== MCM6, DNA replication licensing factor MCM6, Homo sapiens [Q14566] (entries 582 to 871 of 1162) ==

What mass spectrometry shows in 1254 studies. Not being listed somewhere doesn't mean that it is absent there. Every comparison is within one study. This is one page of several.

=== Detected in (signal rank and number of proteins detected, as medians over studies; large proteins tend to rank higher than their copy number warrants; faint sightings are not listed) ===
intrahepatic cholangiocarcinoma cell lines; #1300 of 2700 (1 study)
cardiac organoids; #1800 of 5200 (2 studies, 1200 to 2300)
epidermis; #1200 of 2400 (2 studies, 950 to 1500)
proximal tubular epithelial cells; #2000 of 6400 (1 study)
induced hepatocytes; #1900 of 5900 (1 study)
germinal vesicle oocytes; #2000 of 6000 (1 study)
ascending colon; #1200 of 2300 (1 study)
heart; #1400 of 2800 (1 study)
iPSC-derived microglia; #2100 of 6700 (2 studies, 1100 to 3200)
iPSC-derived retinal pigment epithelium; #2300 of 7600 (1 study)
adipose-derived stem cells; #1500 of 3100 (1 study)
OVSAHO cells; #1900 of 5000 (1 study)
UPMM2 cells; #1500 of 3000 (1 study)
oral squamous cell carcinoma; #1800 of 4600 (1 study)
astrocytes; #1700 of 4000 (3 studies, 270 to 1800)
breast tumor; #1800 of 4100 (5 studies, 560 to 2200)
skin; #1900 of 5000 (4 studies, 870 to 3100)
pancreas; #2000 of 5500 (2 studies, 2000 to 2100)
gingival fibroblasts (Homo sapiens with Human alphaherpesvirus 1); #2000 of 5200 (1 study)
umbilical cord blood; #1300 of 2200 (1 study)
colorectal adenoma; #2000 of 5200 (2 studies, 2000 to 2100)
metastatic pancreatic ductal adenocarcinoma tumor; #2400 of 7000 (1 study)
KGN cells; #1800 of 4100 (3 studies, 1700 to 2600)
Tig120 fibroblasts; #1700 of 3500 (1 study)
kidney endothelial cells; #2600 of 8500 (1 study)
colon mucosa; #2000 of 4600 (2 studies, 1800 to 2100)
3D bone model; #1700 of 3300 (1 study)
PEO1 cells; #2300 of 6300 (1 study)
monocytes; #1600 of 3100 (2 studies, 1000 to 2300)
pancreatic ductal adenocarcinoma xenograft (Homo sapiens with Mus musculus); #1600 of 2800 (1 study)
myotubes; #1700 of 3500 (2 studies, 890 to 2600)
metastatic tumor; #1400 of 2100 (1 study)
lung tumor; #2000 of 4700 (5 studies, 1400 to 3100)
endometrium; #1900 of 4000 (1 study)
bone marrow mesenchymal progenitor cells; #1800 of 3500 (1 study)
head and neck squamous cell carcinoma tumor; #2900 of 9200 (1 study)
colon goblet cells; #2500 of 6800 (1 study)
LGG275 astrocytoma cells; #2300 of 5300 (1 study)
retinal pigment epithelium; #2600 of 7100 (1 study)
liver metastasis; #2600 of 7000 (1 study)
glioblastoma primary cells; #1800 of 3200 (1 study)
colon; #2100 of 4600 (4 studies, 1600 to 3300)
pancreatic tumor epithelium; #1800 of 3200 (1 study)
2-cell embryo; #2500 of 6100 (1 study)
intestinal epithelial cell monolayers; #2400 of 5500 (1 study)
cortical neurons; #1500 of 2200 (1 study)
brain; #2600 of 6300 (1 study)
RMG-1 cells; #1600 of 2500 (1 study)
intestine; #1700 of 2600 (1 study)
chronic lymphocytic leukemia cells; #2000 of 3800 (3 studies, 1500 to 2100)
prostate cancer organoids; #2800 of 7100 (1 study)
hepatic progenitor cells; #1900 of 3400 (1 study)
aortic smooth muscle cells; #2400 of 5300 (1 study)
lung endothelial cells; #3100 of 8500 (1 study)
blood neutrophils; #2400 of 5000 (1 study)
monocyte-derived macrophages; #2700 of 6300 (2 studies, 2200 to 3200)
iPSC-derived astrocytes; #2800 of 6800 (4 studies, 1900 to 4600)
cardiac microtissue; #1900 of 3300 (1 study)
heart left ventricle; #1700 of 2500 (1 study)
coronary artery endothelial cells; #2400 of 4700 (3 studies, 1200 to 3000)
epidermis of skin equivalent; #2100 of 3700 (1 study)
ileum; #2100 of 3500 (1 study)
valve interstitial cells; #3000 of 7600 (1 study)
iPSC-derived macrophages; #3000 of 7200 (2 studies, 2700 to 3300)
synovial membrane; #3000 of 7000 (1 study)
skin tumor; #2900 of 6500 (1 study)
memory T cells; #2700 of 5500 (1 study)
pancreatic tumor; #3400 of 8200 (2 studies, 3300 to 3500)
regulatory T cells; #2100 of 3100 (1 study)
endothelial colony forming cells; #3600 of 8300 (1 study)
kidney tubules; #2900 of 5000 (1 study)
CD4+CCR6+ T cells; #2900 of 5000 (1 study)
jejunal mucosa; #3300 of 6400 (1 study)
liver; #2700 of 4300 (5 studies, 1900 to 3400)
skin organoid epidermis; #3600 of 7100 (1 study)
naive T cells; #3200 of 5400 (1 study)
liver endothelial cells; #4000 of 8400 (1 study)
intracellular in epithelial cells (Pseudomonas aeruginosa with Homo sapiens); #2900 of 4200 (1 study)
microglia; #3900 of 7200 (1 study)
iPSC-derived endothelial cells; #3800 of 6700 (1 study)
iPSC-derived midbrain dopaminergic neurons; #3900 of 6800 (2 studies, 3900 to 4000)
hepatic stellate cells; #3900 of 6400 (1 study)
hepatocytes; #3500 of 5200 (1 study)
exocrine pancreas parenchyma; #3800 of 5900 (1 study)
bronchial epithelial cells; #3600 of 5500 (1 study)
cardiac endothelial cells; #4500 of 8400 (1 study)
pancreatic stroma; #3700 of 5300 (1 study)
granulosa cells; #3800 of 5700 (1 study)
organotypic epidermis; #4200 of 6700 (1 study)
iPSC-derived dopaminergic neurons; #4800 of 8800 (1 study)
blood outgrowth endothelial cells; #5300 of 8300 (1 study)

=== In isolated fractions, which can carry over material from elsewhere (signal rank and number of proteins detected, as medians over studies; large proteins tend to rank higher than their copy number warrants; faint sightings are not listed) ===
HEK293T cells, gel filtration complex fractions; #25 of 1500 (1 study)
K562 cells, NP-40-soluble fraction; #73 of 5400 (1 study)
HEK293 cells, chromatin; #93 of 4500 (1 study)
KBM-7 cells, chromatin; #100 of 3200 (1 study)
Huh7 cells, cytoplasm; #160 of 5700 (1 study)
BEL-1 cells, cell surface; #100 of 2300 (1 study)
HEK293 cells, soluble fraction; #160 of 4300 (1 study)
KOPN-8 cells, cell surface; #110 of 2100 (1 study)
pancreatic cancer cell lines, culture medium; #160 of 4100 (1 study)
fibroblasts, nucleus; #200 of 6600 (1 study)
RPE1 cells, chromatin; #180 of 4600 (1 study)
fibroblasts, nucleus (Homo sapiens with Murine respirovirus); #230 of 6600 (1 study)
HL-60 cells, nucleus; #120 of 1600 (2 studies, 62 to 170)
Huh7 cells, nucleus; #190 of 4200 (1 study)
HEK293F cells, nucleus; #220 of 5100 (1 study)
BV-173 cells, cell surface; #160 of 2500 (1 study)
HCT116 cells, nucleus; #190 of 3500 (3 studies, 70 to 310)
MEG-01 cells, secretome; #160 of 2300 (1 study)
SU-DHL-5 cells, chromatin; #210 of 3400 (1 study)
naive pluripotent stem cells, chromatin; #270 of 5600 (1 study)
MIA PaCa-2 cells, membranes; #180 of 2300 (1 study)
RPMI 8226 cells, cell surface; #200 of 2900 (2 studies, 160 to 240)
colorectal cancer cell lines, culture medium; #240 of 4100 (1 study)
HEK293 cells, polysome fractions 11-20; #180 of 2300 (1 study)
L363 cells, cell surface; #210 of 3000 (1 study)
U937 cells, culture medium; #180 of 2100 (1 study)
SiHa cells, cytoplasm; #190 of 2200 (1 study)
ARH-77 cells, cell surface; #200 of 2500 (1 study)
BEAS-2B cells, nucleus; #250 of 3600 (1 study)
KG-1a cells, SMA-resistant membranes; #220 of 2700 (1 study)
HNSCC cell lines, culture medium; #240 of 3000 (1 study)
HAP1 cells, nucleus; #230 of 2400 (1 study)
HEK293 cells, cytosol; #270 of 3500 (1 study)
HCT116 cells, cytoplasm; #260 of 3000 (2 studies, 150 to 360)
HEK293 cells, nucleus; #170 of 1200 (1 study)
lung cancer cell lines, culture medium; #310 of 4100 (1 study)
AMO-1 cells, cell surface; #260 of 2600 (3 studies, 160 to 590)
H1975 cells, culture medium; #170 of 1200 (1 study)
MCF-7 cells, extracellular vesicles; #240 of 2300 (2 studies, 190 to 290)
EBV B lymphoblastoid cells, cell surface; #270 of 2700 (1 study)
HEK293 cells, nucleoplasm; #320 of 3700 (2 studies, 250 to 400)
HEK293T cells, FUS droplets; #260 of 2400 (1 study)
SEM cells, cell surface; #270 of 2400 (1 study)
HEK293F cells, cytoplasm; #420 of 5700 (1 study)
HEK293F cells, cytosol; #300 of 2900 (1 study)
MOLM-13 cells, mitochondria; #260 of 2100 (1 study)
glioblastoma cells, culture medium; #280 of 2300 (1 study)
Jurkat cells, extracellular vesicles; #320 of 3100 (2 studies, 250 to 390)
DiFi cells, extracellular nanoparticles; #210 of 1300 (1 study)
HL-60 cells, SMA-resistant membranes; #220 of 1400 (1 study)
primary NK cells, extracellular vesicles; #250 of 1700 (1 study)
Huh7 cells, culture medium; #220 of 1400 (1 study)
U2OS cells, nucleus; #290 of 2300 (2 studies, 190 to 390)
cancer-associated fibroblasts, culture medium; #390 of 4100 (1 study)
HEK293 cells, Sarkosyl-soluble fraction; #360 of 3300 (1 study)
H522 cells, culture medium; #220 of 1300 (1 study)
IMR-90 cells, soluble fraction; #530 of 7100 (1 study)
MDS-L cells, nucleus; #310 of 2400 (1 study)
fibroblasts, cytosol (Homo sapiens with Murine respirovirus); #490 of 5900 (1 study)
IMR-90 cells, insoluble fraction; #540 of 7300 (1 study)
HEK293 cells, culture medium; #320 of 2500 (1 study)
MT-2 cells, culture medium (Homo sapiens with human T-lymphotropic virus 1); #190 of 830 (1 study)
PC-3 cells, membranes; #460 of 4600 (1 study)
Jurkat cells, nucleus; #300 of 1900 (1 study)
REH cells, cell surface; #330 of 2300 (1 study)
fibroblasts, cytosol; #550 of 6100 (1 study)
TOM-1 cells, cell surface; #340 of 2300 (1 study)
kidney organoids, cellular fraction; #450 of 4100 (1 study)
HEK293 cells, polysome fractions 9-10; #380 of 2900 (1 study)
HIPEC cells, extracellular vesicles (Homo sapiens with Human betaherpesvirus 5); #340 of 2300 (1 study)
MIA PaCa-2 cells, culture medium; #370 of 2600 (2 studies, 320 to 420)
BEAS-2B cells, cytoplasm; #450 of 3800 (1 study)
HEK293T cells, microsomes; #590 of 6400 (1 study)
BLaER1 cells, chromatin; #520 of 4800 (1 study)
SUP-B15 cells, cell surface; #370 of 2300 (1 study)
H1703 cells, culture medium; #260 of 1100 (1 study)
NCI-H358 cells in decellularized lung scaffold, extracellular matrix extract (Homo sapiens with Rattus norvegicus); #420 of 3000 (1 study)
SUIT-2 cells, culture medium; #340 of 1900 (1 study)
HIPEC cells, extracellular vesicles; #370 of 2200 (1 study)
MDA-MB-231 cells, extracellular vesicles; #370 of 2000 (1 study)
HBEC34-KT cells, culture medium; #600 of 5000 (1 study)
HCT116 cells, culture medium; #410 of 2400 (2 studies, 330 to 490)
HEK293T cells, REEP5-positive ER membrane vesicles; #520 of 3700 (1 study)
RS4;11 cells, cell surface; #440 of 2600 (1 study)
SW1573 cells, culture medium; #270 of 970 (1 study)
HEK293T cells, culture medium; #340 of 1600 (1 study)
brain microvascular endothelial cells, culture medium; #360 of 1700 (1 study)
BJAB cells, cell surface; #280 of 940 (1 study)
LS1034 cells, culture medium; #690 of 5700 (1 study)
MM.1S cells, cell surface; #490 of 2900 (1 study)
C-33 A cells, cytoplasm; #440 of 2300 (1 study)
Expi293F cells, extracellular vesicles; #490 of 2900 (1 study)
kidney organoids, extracellular matrix; #560 of 3500 (1 study)
rhabdomyosarcoma cells, membranes; #650 of 4500 (1 study)
KE-37 cells, centrosomes; #540 of 3000 (1 study)
THP-1 cells, culture medium; #450 of 2000 (1 study)
Caco-2 cells, culture medium; #480 of 2200 (1 study)
OMM2.5 cells, extracellular vesicles; #420 of 1600 (1 study)
SW480 cells, culture medium; #630 of 3700 (2 studies, 500 to 760)
MDA-MB-231 cells, sheddome supernatant; #480 of 2100 (1 study)
LAPC-4 cells, extracellular vesicles; #800 of 5600 (1 study)
NCI-H2081 cells, culture medium; #410 of 1400 (1 study)
JEG-3 cells, extracellular vesicles (Homo sapiens with Zika virus); #440 of 1600 (1 study)
T128 cells, cell surface; #570 of 2800 (1 study)
MIA PaCa-2 cells, soluble fraction; #490 of 2000 (1 study)
pancreatic cancer cell lines, nucleus; #600 of 2800 (1 study)
pancreatic cancer cell lines, cell surface; #670 of 3600 (1 study)
U2OS cells, microtubule-enriched residue; #610 of 2800 (1 study)
HEK293T cells, extracellular vesicles; #540 of 2100 (2 studies, 520 to 560)
HS-5 cells, culture medium; #520 of 1900 (1 study)
SW480 cells, extracellular vesicles; #540 of 2000 (1 study)
KM12L4a cells, culture medium; #660 of 2700 (1 study)
foreskin fibroblasts, nucleus; #840 of 4500 (1 study)
virions (Zaire ebolavirus with Homo sapiens); #740 of 3300 (1 study)
HT-29 cells, culture medium; #590 of 2200 (1 study)
16HBE14o- cells, microvesicles; #800 of 3800 (1 study)
NCI-H358 tumoroids, extracellular matrix extract; #680 of 2500 (1 study)
neuroblastoma xenograft, plasma membrane; #780 of 3300 (1 study)
MDA-MB-468 cells, culture medium; #670 of 2400 (1 study)
COLO 205 cells, culture medium; #650 of 2200 (1 study)
BxPC-3 cells, culture medium; #700 of 2600 (1 study)
MDA-MB-231 cells, membranes; #920 of 4300 (1 study)
MOLM-14 cells, extracellular vesicles; #760 of 2800 (1 study)
iPSC-derived cortical neurons, insoluble fraction; #880 of 3200 (1 study)
K562 cells, lysosomal insoluble fraction; #920 of 3600 (1 study)
fetal cortex cerebroids, soluble ECM fraction; #820 of 2800 (1 study)
LNCaP cells, extracellular vesicles; #1000 of 3800 (1 study)
MDA-MB-231 cells, cytosol; #1100 of 4200 (1 study)
ASC52telo cells, extracellular vesicles; #1000 of 3700 (1 study)
H1299 cells, nuclear inclusions; #980 of 3300 (1 study)
K562 cells, lysosomes; #1100 of 3700 (1 study)
U2OS cells, mitochondria-enriched membranes; #1100 of 3900 (1 study)
fibroblasts, organelles; #1800 of 6700 (1 study)

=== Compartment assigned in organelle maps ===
nucleus; NCI-H1568 cells, NCI-H1975 cells, NCI-H2009 cells, NCI-H727 cells, HEK293 cells, SGBS preadipocytes, iNeurons, HCT116 cells
cytosol (UniProt gives nucleus and chromosome); U2OS cells, THP-1 cells, HaCaT cells, CFBE41o- cells
nucleosol; HCC827 cells, MCF7 cells, NCI-H322 cells

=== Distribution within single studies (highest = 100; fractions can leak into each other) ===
haematopoietic and lymphoid cancer cell lines 100, esophagus cancer cell lines 73, biliary tract cancer cell lines 68, soft tissue cancer cell lines 67, down to pleura cancer cell lines 39
HCC2157 cells 100, HCC1599 cells 74, MDA-MB-453 cells 73, HCC1937 cells 73, down to SUM185PE cells 40
induced pluripotent stem cells 100, neural progenitor cells 32, cortical neurons 11
liver sinusoidal endothelial cells 100, Kupffer cells 16, hepatic stellate cells 4
induced pluripotent stem cells 100, embryoid bodies 93, foreskin fibroblasts 38
embryonic stem cells 100, embryoid bodies 89, foreskin fibroblasts 51
embryonic stem cells 100, embryoid bodies 74, foreskin fibroblasts 46
BEL-1 cells cell surface 100, KOPN-8 cells cell surface 98, EBV B lymphoblastoid cells cell surface 40, SEM cells cell surface 36, down to RS4;11 cells cell surface 20
KG-1 cells 100, U-937 cells 84, THP-1 cells 80, NB4 cells 77, down to UT-7 cells 44
SK-MEL-1 cells 100, SH-4 cells 89, RPMI-7951 cells 82, SK-MEL-3 cells 49, down to G-361 cells 23
KYSE-270 cells 100, COR-L24 cells 68, SU.86.86 cells 56, TT cells 35
MIA PaCa-2 cells 100, PL45 cells 98, Hs 766T cells 21, AsPC-1 cells 10
embryonic stem cells 100, 2102Ep cells 73, foreskin fibroblasts 2
induced pluripotent stem cells 100, HUVEC 6, iPSC-derived endothelial cells 2
fractions of trophectoderm stem cells: whole 100
Jurkat cells 100, HEK293T cells 60, CAL-33 cells 41, SK-N-AS cells 38
Hep3B cells 100, HLE cells 96, Huh7 cells 93, HLF cells 89, down to HepG2 cells 31
Jurkat cells 100, K562 cells 86, A431 cells 64, NCI-H2030 cells 61, down to SK-MEL-2 cells 26
pancreatic cancer cell lines culture medium 100, colorectal cancer cell lines culture medium 76, lung cancer cell lines culture medium 62, cancer-associated fibroblasts culture medium 55
Panc 10.05 cells 100, HPAC cells 82, MIA PaCa-2 cells 73, AsPC-1 cells 63, down to SW1990 cells 56
Hep3B cells 100, PH5CM-LTb1 cells 96, HLE cells 96, PH5CH-LTm cells 95, down to HepG2 cells 31
GIN8 cells 100, GIN28 cells 78, GIN31 cells 43, astrocytes 17
PANC-1 cells 100, PANC-1 and stellate cell co-culture 84
PANC-1 cells 100, PANC-1 and stellate cell co-culture 79
IGROV1 cells 100, A2780 cells 99, CaOV3 cells 87, JHOC-5 cells 66, down to OVSAHO cells 27
fractions of neural stem cells: cytosol 100, whole 85, nucleus 26
fractions of HEK293T cells: whole 100, microsomes 72, SEC61b-positive ER membrane vesicles 48
fractions of MDA-MB-231 cells: small extracellular vesicles 100, large extracellular vesicles 44, blebbisomes 43, motile vesicles 25

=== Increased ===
thalidomide-degrader-resistant vs parental, in human A1847 ovarian cancer cells: 1.6x (n=4)
adrenocortical tumour vs normal adrenal tissue, in adrenal gland tissue from children: 2.6x (n=32)
HIV-1 and SARS-CoV-2 co-infection vs mock, in primary human brain astrocytes cultured from healthy cortical tissue: 1.6x (n=3)
EBV infection (2 days) vs uninfected, in primary B cells isolated from human peripheral blood and cultured: 1.5x (n=3)
EBV infection (4 days) vs uninfected, in primary B cells isolated from human peripheral blood and cultured: 6.6x (n=3)
EBV infection (7 days) vs uninfected, in primary B cells isolated from human peripheral blood and cultured: 6.1x (n=3)
EBV infection (14 days) vs uninfected, in primary B cells isolated from human peripheral blood and cultured: 4.3x (n=3)
EBV infection (28 days) vs uninfected, in primary B cells isolated from human peripheral blood and cultured: 3.6x (n=3)
ARDS vs healthy control, in sorted CD14++CD16- classical blood monocytes of adults: 4x (n=4)
50 µM morphine (24 h) vs untreated, in extracellular vesicles released by primary human brain microvascular endothelial cells grown in culture: 2x (n=3)
triple-negative breast tumor vs matched adjacent non-tumor tissue, in surgically resected breast tissue from patients with triple-negative breast cancer: 2x (n=9)
3D culture vs 2D culture, in human C3A hepatocellular carcinoma cells: 2.9x (n=3)
anti-CD3/CD28 activation with IL-2 (24 h) vs unstimulated, in human CD8+ T cells isolated from peripheral blood: 19x (n=3)
48 h after BCR stimulation vs before stimulation, in primary chronic lymphocytic leukemia B cells from peripheral blood of patients, cultured ex vivo: 2x (n=6)
96 h after BCR stimulation vs before stimulation, in primary chronic lymphocytic leukemia B cells from peripheral blood of patients, cultured ex vivo: 5.5x (n=6)
colorectal cancer tumor vs adjacent normal tissue, in colon tissue from colorectal cancer patients: 2.2x (n=45)
colorectal adenocarcinoma vs matched benign colonic mucosa, in colorectal adenocarcinoma tissue of colorectal cancer patients vs colonic mucosa of colorectal cancer patients: 2.3x (n=15)
active eosinophilic esophagitis vs controls without active disease, in esophageal biopsies from people: 1.7x (n=15)
neoplastic parenchyma vs histologically healthy acinar parenchyma, in microdissected parenchymal regions of pancreas from pancreatic ductal adenocarcinoma patients: 3.5x (n=9)
invasive carcinoma vs FOXJ1-negative epithelium, in laser-microdissected epithelial cells from human fallopian tube lesions and high-grade serous carcinoma: 3.4x (n=6)
formalin fixation vs fresh-frozen, 120 min heat incubation, in human HEK293 cells: 1.5x (n=4)
MG132 vs DMSO in complete medium, in human HEK293T cells: 1.9x (n=4)
MG132 vs DMSO in cysteine-free medium, in human HEK293T cells: 2.5x (n=4)
HNF4A DNA-binding domain deletion vs wild type, at day 16, in immature hepatocytes (day 16 of differentiation) derived from human embryonic stem cells: 1.8x (n=4)
HCMV infection (72 h) vs mock, in ZAP knockout cells, in human HFF-1 foreskin fibroblasts: 1.5x (n=4)
Torin2 (24 h) vs DMSO, in human HMC3 microglial cells: 1.6x (n=3)
iPSC 201B7 vs parental dermal fibroblasts, in human induced pluripotent stem cells 201B7 vs human dermal fibroblasts HDF1388 in culture: 11x (n=3)
lesional vs non-lesional skin of psoriasis patients, in laser-microdissected inner epidermis (excluding stratum corneum) of human skin biopsies: 1.7x (n=8)
lesional psoriasis skin vs healthy control skin, in laser-microdissected inner epidermis (excluding stratum corneum) of human skin biopsies: 2.1x (n=8)
JC polyomavirus infection (day 14) vs mock infection, in small extracellular vesicles from the supernatant of human iPSC-derived astrocytes: quantified only in JCPyV D14 (n=4)
JC polyomavirus infection (day 21) vs mock infection, in small extracellular vesicles from the supernatant of human iPSC-derived astrocytes: quantified only in JCPyV D21 (n=4)
JC polyomavirus infection (day 28) vs mock infection, in small extracellular vesicles from the supernatant of human iPSC-derived astrocytes: quantified only in JCPyV D28 (n=4)
chronic BRAF-inhibitor resistant vs parental, both DMSO-treated, in human K029A melanoma cells: 2.1x (n=3)
PUM2 siRNA vs non-targeting siRNA, in human KGN granulosa tumor cells: 2.1x (n=3)
day 34 vs day 22 of differentiation, in kidney organoids differentiated from human induced pluripotent stem cells: 1.9x (n=3)